# Sus scrofa CDC2 (Cell division cycle 2)

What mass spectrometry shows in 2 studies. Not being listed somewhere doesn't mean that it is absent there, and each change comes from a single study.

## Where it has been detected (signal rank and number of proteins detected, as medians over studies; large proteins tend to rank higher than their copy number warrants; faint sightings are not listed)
• granulosa cells; #590 of 4300 (1 study)
• cecum; #2000 of 3500 (1 study)
• duodenum; #2200 of 3500 (1 study)